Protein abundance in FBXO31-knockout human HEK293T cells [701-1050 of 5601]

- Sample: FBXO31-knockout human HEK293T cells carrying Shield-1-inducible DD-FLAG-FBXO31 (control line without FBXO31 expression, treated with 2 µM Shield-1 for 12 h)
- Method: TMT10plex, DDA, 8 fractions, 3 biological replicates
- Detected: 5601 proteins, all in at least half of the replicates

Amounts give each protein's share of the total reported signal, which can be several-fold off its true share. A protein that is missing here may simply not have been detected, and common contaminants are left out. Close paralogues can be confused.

Rank	Gene name	Protein	Abundance (%)
701	NDUFS1	NADH-ubiquinone oxidoreductase 75 kDa subunit, mitochondrial	0.036
702	RAE1	mRNA export factor RAE1	0.036
703	RPS6KA3	Ribosomal protein S6 kinase alpha-3	0.036
704	MAGED2	Melanoma-associated antigen D2	0.036
705	AP2A1	AP-2 complex subunit alpha-1	0.036
706	RBM10	RNA-binding protein 10	0.036
707	UTP20	Small subunit processome component 20 homolog	0.036
708	CLIP1	CAP-Gly domain-containing linker protein 1	0.036
709	TSR1	Pre-rRNA-processing protein TSR1 homolog	0.036
710	MTDH	Protein LYRIC	0.036
711	CCDC86	Coiled-coil domain-containing protein 86	0.036
712	SET	Protein SET	0.035
713	YTHDC2	3'-5' RNA helicase YTHDC2	0.035
714	HSD17B12	Very-long-chain 3-oxoacyl-CoA reductase	0.035
715	DDX19A	ATP-dependent RNA helicase DDX19A	0.035
716	PACSIN2	Protein kinase C and casein kinase substrate in neurons protein 2	0.035
717	ARHGEF2	Rho guanine nucleotide exchange factor 2	0.035
718	STT3A	Dolichyl-diphosphooligosaccharide--protein glycosyltransferase subunit STT3A	0.035
719	TFIP11	Tuftelin-interacting protein 11	0.035
720	DDX42	ATP-dependent RNA helicase DDX42	0.035
721	SNRPA1	U2 small nuclear ribonucleoprotein A'	0.035
722	NUP210	Nuclear pore membrane glycoprotein 210	0.035
723	REXO4	RNA exonuclease 4	0.035
724	API5	Apoptosis inhibitor 5	0.035
725	LARP7	La-related protein 7	0.035
726	UMPS	Uridine 5'-monophosphate synthase	0.035
727	ZFR	Zinc finger RNA-binding protein	0.035
728	TPX2	Targeting protein for Xklp2	0.035
729	ELP1	Elongator complex protein 1	0.035
730	LRPAP1	Alpha-2-macroglobulin receptor-associated protein	0.035
731	AP3D1	AP-3 complex subunit delta-1	0.035
732	CLUH	Clustered mitochondria protein homolog	0.035
733	PAPOLA	Poly(A) polymerase alpha	0.035
734	SAMHD1	Deoxynucleoside triphosphate triphosphohydrolase SAMHD1	0.035
735	AGL	Glycogen debranching enzyme	0.034
736	HBS1L	HBS1-like protein	0.034
737	CDC73	Parafibromin	0.034
738	HADHB	Trifunctional enzyme subunit beta, mitochondrial	0.034
739	EIF2A	Eukaryotic translation initiation factor 2A	0.034
740	SCP2	Sterol carrier protein 2	0.034
741	RNF40	E3 ubiquitin-protein ligase BRE1B	0.034
742	PSMB5	Proteasome subunit beta type-5	0.034
743	XPNPEP1	Xaa-Pro aminopeptidase 1	0.034
744	SH3GL1	Endophilin-A2	0.034
745	GFM1	Elongation factor G, mitochondrial	0.034
746	RPL23	Large ribosomal subunit protein uL14	0.034
747	RBM22	Pre-mRNA-splicing factor RBM22	0.034
748	FUBP3	Far upstream element-binding protein 3	0.034
749	PMPCA	Mitochondrial-processing peptidase subunit alpha	0.034
750	CAPRIN1	Caprin-1	0.034
751	LRBA	Lipopolysaccharide-responsive and beige-like anchor protein	0.034
752	PPAN	Suppressor of SWI4 1 homolog	0.034
753	BRD2	Bromodomain-containing protein 2	0.034
754	RBM12	RNA-binding protein 12	0.034
755	HMGB3	High mobility group protein B3	0.034
756	PKN2	Serine/threonine-protein kinase N2	0.034
757	HNRNPF	Heterogeneous nuclear ribonucleoprotein F	0.034
758	LAMC1	Laminin subunit gamma-1	0.034
759	EDF1	Endothelial differentiation-related factor 1	0.034
760	TXNRD1	Thioredoxin reductase 1, cytoplasmic	0.034
761	USP5	Ubiquitin carboxyl-terminal hydrolase 5	0.034
762	UBE2O	(E3-independent) E2 ubiquitin-conjugating enzyme	0.033
763	LIG3	DNA ligase 3	0.033
764	TXLNG	Gamma-taxilin	0.033
765	RRS1	Ribosome biogenesis regulatory protein homolog	0.033
766	NOP14	Nucleolar protein 14	0.033
767	MACROH2A1	Core histone macro-H2A.1	0.033
768	AK2	Adenylate kinase 2, mitochondrial	0.033
769	TXNDC5	Thioredoxin domain-containing protein 5	0.033
770	NXF1	Nuclear RNA export factor 1	0.033
771	EIF4H	Eukaryotic translation initiation factor 4H	0.033
772	SYMPK	Symplekin	0.033
773	RCN1	Reticulocalbin-1	0.033
774	PRPS1	Ribose-phosphate pyrophosphokinase 1	0.033
775	PIN4	Peptidyl-prolyl cis-trans isomerase NIMA-interacting 4	0.033
776	APEH	Acylamino-acid-releasing enzyme	0.033
777	SNW1	SNW domain-containing protein 1	0.033
778	NCAPG	Condensin complex subunit 3	0.033
779	PGM3	Phosphoacetylglucosamine mutase	0.033
780	ADSS2	Adenylosuccinate synthetase isozyme 2	0.033
781	COX4I1	Cytochrome c oxidase subunit 4 isoform 1, mitochondrial	0.033
782	EMC1	ER membrane protein complex subunit 1	0.033
783	FSCN1	Fascin	0.033
784	RPLP2	Large ribosomal subunit protein P2	0.033
785	PUM3	Pumilio homolog 3	0.033
786	ACO2	Aconitate hydratase, mitochondrial	0.033
787	PDHA1	Pyruvate dehydrogenase E1 component subunit alpha, somatic form, mitochondrial	0.033
788	PPP1R10	Serine/threonine-protein phosphatase 1 regulatory subunit 10	0.033
789	PPP2R2A	Serine/threonine-protein phosphatase 2A 55 kDa regulatory subunit B alpha isoform	0.033
790	NUP107	Nuclear pore complex protein Nup107	0.033
791	SIN3A	Paired amphipathic helix protein Sin3a	0.033
792	LRRC40	Leucine-rich repeat-containing protein 40	0.033
793	PDLIM5	PDZ and LIM domain protein 5	0.033
794	SRSF9	Serine/arginine-rich splicing factor 9	0.033
795	PSMA1	Proteasome subunit alpha type-1	0.033
796	P4HA1	Prolyl 4-hydroxylase subunit alpha-1	0.033
797	RRP1	Ribosomal RNA processing protein 1 homolog A	0.033
798	PDS5B	Sister chromatid cohesion protein PDS5 homolog B	0.032
799	ETFB	Electron transfer flavoprotein subunit beta	0.032
800	ADSL	Adenylosuccinate lyase	0.032
801	CBX5	Chromobox protein homolog 5	0.032
802	BSG	Basigin	0.032
803	PSMA6	Proteasome subunit alpha type-6	0.032
804	PTPN1	Tyrosine-protein phosphatase non-receptor type 1	0.032
805	TNPO1	Transportin-1	0.032
806	CNP	2',3'-cyclic-nucleotide 3'-phosphodiesterase	0.032
807	TSNAX	Translin-associated protein X	0.032
808	NAA10	N-alpha-acetyltransferase 10	0.032
809	CSTF3	Cleavage stimulation factor subunit 3	0.032
810	NVL	Nuclear valosin-containing protein-like	0.032
811	LAP3	Cytosol aminopeptidase	0.032
812	ALDH7A1	Alpha-aminoadipic semialdehyde dehydrogenase	0.032
813	RAB10	Ras-related protein Rab-10	0.032
814	KLC1	Kinesin light chain 1	0.032
815	BTAF1	TATA-binding protein-associated factor 172	0.032
816	CCDC124	Coiled-coil domain-containing protein 124	0.032
817	PSME1	Proteasome activator complex subunit 1	0.032
818	SLC25A13	Electrogenic aspartate/glutamate antiporter SLC25A13, mitochondrial	0.032
819	GLO1	Lactoylglutathione lyase	0.032
820	TBCB	Tubulin-folding cofactor B	0.032
821	DNAJC9	DnaJ homolog subfamily C member 9	0.032
822	SARS1	Serine--tRNA ligase, cytoplasmic	0.032
823	CC2D1A	Coiled-coil and C2 domain-containing protein 1A	0.032
824	NUFIP2	FMR1-interacting protein NUFIP2	0.031
825	DDX50	ATP-dependent RNA helicase DDX50	0.031
826	APMAP	Adipocyte plasma membrane-associated protein	0.031
827	DNAJC2	DnaJ homolog subfamily C member 2	0.031
828	SUCLA2	Succinate--CoA ligase [ADP-forming] subunit beta, mitochondrial	0.031
829	TOMM34	Mitochondrial import receptor subunit TOM34	0.031
830	SRP14	Signal recognition particle 14 kDa protein	0.031
831	DIDO1	Death-inducer obliterator 1	0.031
832	CHD1	Chromodomain-helicase-DNA-binding protein 1	0.031
833	TUBGCP2	Gamma-tubulin complex component 2	0.031
834	ARF1	ADP-ribosylation factor 1	0.031
835	WAPL	Wings apart-like protein homolog	0.031
836	HMGA1	High mobility group protein HMG-I/HMG-Y	0.031
837	COPS2	COP9 signalosome complex subunit 2	0.031
838	UQCRC2	Cytochrome b-c1 complex subunit 2, mitochondrial	0.031
839	LRRC59	Leucine-rich repeat-containing protein 59	0.031
840	LETM1	Mitochondrial proton/calcium exchanger protein	0.031
841	PUM1	Pumilio homolog 1	0.031
842	EIF1AX	Eukaryotic translation initiation factor 1A, X-chromosomal	0.031
843	IPO4	Importin-4	0.031
844	PAK2	Serine/threonine-protein kinase PAK 2	0.031
845	DHX16	Pre-mRNA-splicing factor ATP-dependent RNA helicase DHX16	0.031
846	FAM50A	Protein FAM50A	0.031
847	RPL36	Large ribosomal subunit protein eL36	0.031
848	UGGT1	UDP-glucose:glycoprotein glucosyltransferase 1	0.031
849	RPL9	Large ribosomal subunit protein uL6	0.031
850	DCTN2	Dynactin subunit 2	0.031
851	UFL1	E3 UFM1-protein ligase 1	0.031
852	RPN2	Dolichyl-diphosphooligosaccharide--protein glycosyltransferase subunit 2	0.031
853	EPB41	Protein 4.1	0.031
854	H2AC20	Histone H2A type 2-C	0.03
855	MON2	Protein MON2 homolog	0.03
856	IGF2R	Cation-independent mannose-6-phosphate receptor	0.03
857	DNTTIP2	Deoxynucleotidyltransferase terminal-interacting protein 2	0.03
858	RFC1	Replication factor C subunit 1	0.03
859	NACA	Nascent polypeptide-associated complex subunit alpha	0.03
860	LRRC47	Leucine-rich repeat-containing protein 47	0.03
861	NDRG1	Protein NDRG1	0.03
862	ELAVL1	ELAV-like protein 1	0.03
863	YWHAH	14-3-3 protein eta	0.03
864	YME1L1	ATP-dependent zinc metalloprotease YME1L1	0.03
865	ROCK2	Rho-associated protein kinase 2	0.03
866	IPO7	Importin-7	0.03
867	DLST	Dihydrolipoyllysine-residue succinyltransferase component of 2-oxoglutarate dehydrogenase complex, mitochondrial	0.03
868	ELOB	Elongin-B	0.03
869	PSPC1	Paraspeckle component 1	0.03
870	APEX1	DNA repair nuclease/redox regulator APEX1	0.03
871	BAG6	Large proline-rich protein BAG6	0.03
872	CDK11B	Cyclin-dependent kinase 11B	0.03
873	RBM4	RNA-binding protein 4	0.03
874	ESYT1	Extended synaptotagmin-1	0.03
875	HP1BP3	Heterochromatin protein 1-binding protein 3	0.03
876	PRDX3	Thioredoxin-dependent peroxide reductase, mitochondrial	0.03
877	PLCG1	1-phosphatidylinositol 4,5-bisphosphate phosphodiesterase gamma-1	0.03
878	TJP1	Tight junction protein 1	0.03
879	ISY1	Pre-mRNA-splicing factor ISY1 homolog	0.03
880	RPSA	Small ribosomal subunit protein uS2	0.03
881	YLPM1	YLP motif-containing protein 1	0.03
882	PSME3	Proteasome activator complex subunit 3	0.03
883	COPS4	COP9 signalosome complex subunit 4	0.03
884	SEC24C	Protein transport protein Sec24C	0.03
885	NCAPH	Condensin complex subunit 2	0.03
886	GSS	Glutathione synthetase	0.03
887	BLMH	Bleomycin hydrolase	0.03
888	ATP6V1A	V-type proton ATPase catalytic subunit A	0.03
889	BRD4	Bromodomain-containing protein 4	0.03
890	POLDIP3	Polymerase delta-interacting protein 3	0.03
891	CNN3	Calponin-3	0.03
892	EIF3J	Eukaryotic translation initiation factor 3 subunit J	0.03
893	TXN	Thioredoxin	0.03
894	PTPN11	Tyrosine-protein phosphatase non-receptor type 11	0.029
895	KRI1	Protein KRI1 homolog	0.029
896	COPG2	Coatomer subunit gamma-2	0.029
897	KDM3B	Lysine-specific demethylase 3B	0.029
898	NUDT21	Cleavage and polyadenylation specificity factor subunit 5	0.029
899	NUCKS1	Nuclear ubiquitous casein and cyclin-dependent kinase substrate 1	0.029
900	SLTM	SAFB-like transcription modulator	0.029
901	POR	NADPH--cytochrome P450 reductase	0.029
902	UBA6	Ubiquitin-like modifier-activating enzyme 6	0.029
903	ATXN2	Ataxin-2	0.029
904	CBX3	Chromobox protein homolog 3	0.029
905	ALDH2	Aldehyde dehydrogenase, mitochondrial	0.029
906	ARPC2	Actin-related protein 2/3 complex subunit 2	0.029
907	UHRF1	E3 ubiquitin-protein ligase UHRF1	0.029
908	PPAT	Amidophosphoribosyltransferase	0.029
909	EIF2B1	Translation initiation factor eIF2B subunit alpha	0.029
910	CDK12	Cyclin-dependent kinase 12	0.029
911	MTOR	Serine/threonine-protein kinase mTOR	0.029
912	PSMB7	Proteasome subunit beta type-7	0.029
913	POLR1A	DNA-directed RNA polymerase I subunit RPA1	0.029
914	SNX1	Sorting nexin-1	0.029
915	ZC3H11A	Zinc finger CCCH domain-containing protein 11A	0.029
916	AHCYL1	S-adenosylhomocysteine hydrolase-like protein 1	0.029
917	DPYSL2	Dihydropyrimidinase-related protein 2	0.029
918	DDX41	Probable ATP-dependent RNA helicase DDX41	0.029
919	ADH5	Alcohol dehydrogenase class-3	0.029
920	NOMO2	BOS complex subunit NOMO2	0.029
921	MACROH2A2	Core histone macro-H2A.2	0.029
922	IDH3A	Isocitrate dehydrogenase [NAD] subunit alpha, mitochondrial	0.029
923	PYGB	Glycogen phosphorylase, brain form	0.029
924	TRRAP	Transformation/transcription domain-associated protein	0.029
925	ALDH9A1	4-trimethylaminobutyraldehyde dehydrogenase	0.029
926	NAP1L1	Nucleosome assembly protein 1-like 1	0.028
927	PFKM	ATP-dependent 6-phosphofructokinase, muscle type	0.028
928	HM13	Signal peptide peptidase	0.028
929	CHMP2B	Charged multivesicular body protein 2b	0.028
930	KIF2C	Kinesin-like protein KIF2C	0.028
931	GFPT1	Glutamine--fructose-6-phosphate aminotransferase [isomerizing] 1	0.028
932	RBM39	RNA-binding protein 39	0.028
933	GSR	Glutathione reductase, mitochondrial	0.028
934	HNRNPH3	Heterogeneous nuclear ribonucleoprotein H3	0.028
935	SMARCC1	SWI/SNF complex subunit SMARCC1	0.028
936	SEPTIN2	Septin-2	0.028
937	PPIF	Peptidyl-prolyl cis-trans isomerase F, mitochondrial	0.028
938	NSDHL	Sterol-4-alpha-carboxylate 3-dehydrogenase, decarboxylating	0.028
939	DBN1	Drebrin	0.028
940	IARS2	Isoleucine--tRNA ligase, mitochondrial	0.028
941	UQCRC1	Cytochrome b-c1 complex subunit 1, mitochondrial	0.028
942	STAG2	Cohesin subunit SA-2	0.028
943	RPL11	Large ribosomal subunit protein uL5	0.028
944	MYL12B	Myosin regulatory light chain 12B	0.028
945	TPM1	Tropomyosin alpha-1 chain	0.028
946	CA2	Carbonic anhydrase 2	0.028
947	EIF3F	Eukaryotic translation initiation factor 3 subunit F	0.028
948	KDM1A	Lysine-specific histone demethylase 1A	0.028
949	GIGYF2	GRB10-interacting GYF protein 2	0.028
950	PPP5C	Serine/threonine-protein phosphatase 5	0.028
951	CMTR1	Cap-specific mRNA (nucleoside-2'-O-)-methyltransferase 1	0.028
952	GATD3B	Putative glutamine amidotransferase-like class 1 domain-containing protein 3B, mitochondrial	0.028
953	RTRAF	RNA transcription, translation and transport factor protein	0.028
954	LTN1	E3 ubiquitin-protein ligase listerin	0.028
955	GPATCH4	G patch domain-containing protein 4	0.028
956	FANCD2	Fanconi anemia group D2 protein	0.028
957	LYAR	Cell growth-regulating nucleolar protein	0.028
958	ZC3H14	Zinc finger CCCH domain-containing protein 14	0.028
959	NSFL1C	NSFL1 cofactor p47	0.028
960	DHFR	Dihydrofolate reductase	0.028
961	SRPK1	SRSF protein kinase 1	0.028
962	EML4	Echinoderm microtubule-associated protein-like 4	0.028
963	EPB41L3	Band 4.1-like protein 3	0.028
964	TRIM25	E3 ubiquitin/ISG15 ligase TRIM25	0.028
965	MAGOH	Protein mago nashi homolog	0.028
966	MLEC	Malectin	0.028
967	HK2	Hexokinase-2	0.028
968	PCNP	PEST proteolytic signal-containing nuclear protein	0.028
969	ACBD3	Golgi resident protein GCP60	0.028
970	SEPTIN7	Septin-7	0.028
971	ATP6V1E1	V-type proton ATPase subunit E 1	0.028
972	ZC3H18	Zinc finger CCCH domain-containing protein 18	0.028
973	PMPCB	Mitochondrial-processing peptidase subunit beta	0.027
974	RPS24	Small ribosomal subunit protein eS24	0.027
975	OPA1	Dynamin-like GTPase OPA1, mitochondrial	0.027
976	DICER1	Endoribonuclease Dicer	0.027
977	RBM15	RNA-binding protein 15	0.027
978	POLR3A	DNA-directed RNA polymerase III subunit RPC1	0.027
979	DPYSL5	Dihydropyrimidinase-related protein 5	0.027
980	COLGALT1	Procollagen galactosyltransferase 1	0.027
981	NHERF1	Na(+)/H(+) exchange regulatory cofactor NHE-RF1	0.027
982	LASP1	LIM and SH3 domain protein 1	0.027
983	TP53BP1	TP53-binding protein 1	0.027
984	ACTR3	Actin-related protein 3	0.027
985	CTNNB1	Catenin beta-1	0.027
986	NOP58	Nucleolar protein 58	0.027
987	CHCHD3	MICOS complex subunit MIC19	0.027
988	ZMYM4	Zinc finger MYM-type protein 4	0.027
989	NUP50	Nuclear pore complex protein Nup50	0.027
990	TUBB	Tubulin beta chain	0.027
991	WDR36	WD repeat-containing protein 36	0.027
992	SAP18	Histone deacetylase complex subunit SAP18	0.027
993	VPS35	Vacuolar protein sorting-associated protein 35	0.027
994	CPSF6	Cleavage and polyadenylation specificity factor subunit 6	0.027
995	SKIC8	Superkiller complex protein 8	0.027
996	DENR	Density-regulated protein	0.027
997	HGS	Hepatocyte growth factor-regulated tyrosine kinase substrate	0.027
998	SEC63	Translocation protein SEC63 homolog	0.027
999	CDC27	Cell division cycle protein 27 homolog	0.027
1000	MAP2K2	Dual specificity mitogen-activated protein kinase kinase 2	0.027
1001	AQR	RNA helicase aquarius	0.027
1002	CYFIP2	Cytoplasmic FMR1-interacting protein 2	0.027
1003	PRPF31	U4/U6 small nuclear ribonucleoprotein Prp31	0.027
1004	YTHDF2	YTH domain-containing family protein 2	0.027
1005	KNTC1	Kinetochore-associated protein 1	0.027
1006	SMU1	WD40 repeat-containing protein SMU1	0.027
1007	SRSF6	Serine/arginine-rich splicing factor 6	0.027
1008	CKAP2	Cytoskeleton-associated protein 2	0.027
1009	BIRC6	Dual E2 ubiquitin-conjugating enzyme/E3 ubiquitin-protein ligase BIRC6	0.027
1010	CHD8	Chromodomain-helicase-DNA-binding protein 8	0.027
1011	SCIN	Scinderin	0.027
1012	GEMIN4	Gem-associated protein 4	0.026
1013	TRMT10C	tRNA methyltransferase 10 homolog C	0.026
1014	ATP6V1B2	V-type proton ATPase subunit B, brain isoform	0.026
1015	RPL36A	Large ribosomal subunit protein eL42	0.026
1016	IDH1	Isocitrate dehydrogenase [NADP] cytoplasmic	0.026
1017	CEBPZ	CCAAT/enhancer-binding protein zeta	0.026
1018	NUP188	Nucleoporin NUP188	0.026
1019	EWSR1	RNA-binding protein EWS	0.026
1020	TCEA1	Transcription elongation factor A protein 1	0.026
1021	POLE	DNA polymerase epsilon catalytic subunit A	0.026
1022	OXCT1	Succinyl-CoA:3-ketoacid coenzyme A transferase 1, mitochondrial	0.026
1023	RAB8A	Ras-related protein Rab-8A	0.026
1024	ABCD3	ATP-binding cassette sub-family D member 3	0.026
1025	NUDT5	ADP-sugar pyrophosphatase	0.026
1026	STUB1	E3 ubiquitin-protein ligase CHIP	0.026
1027	CPSF2	Cleavage and polyadenylation specificity factor subunit 2	0.026
1028	CNPY2	Protein canopy homolog 2	0.026
1029	GPS1	COP9 signalosome complex subunit 1	0.026
1030	NOL11	Nucleolar protein 11	0.026
1031	DRG1	Developmentally-regulated GTP-binding protein 1	0.026
1032	HDAC1	Histone deacetylase 1	0.026
1033	BAG2	BAG family molecular chaperone regulator 2	0.026
1034	DRG2	Developmentally-regulated GTP-binding protein 2	0.026
1035	SNX6	Sorting nexin-6	0.026
1036	GTF2F1	General transcription factor IIF subunit 1	0.026
1037	ANXA7	Annexin A7	0.026
1038	MFN2	Mitofusin-2	0.026
1039	AKR1B1	Aldo-keto reductase family 1 member B1	0.026
1040	DDOST	Dolichyl-diphosphooligosaccharide--protein glycosyltransferase 48 kDa subunit	0.026
1041	CLASP2	CLIP-associating protein 2	0.026
1042	TES	Testin	0.026
1043	ECH1	Delta(3,5)-Delta(2,4)-dienoyl-CoA isomerase, mitochondrial	0.026
1044	PAF1	RNA polymerase II-associated factor 1 homolog	0.026
1045	RPL34	Large ribosomal subunit protein eL34	0.026
1046	PRIM1	DNA primase small subunit	0.026
1047	FARSA	Phenylalanine--tRNA ligase alpha subunit	0.026
1048	GRB2	Growth factor receptor-bound protein 2	0.026
1049	ELOA	Elongin-A	0.026
1050	SURF6	Surfeit locus protein 6	0.026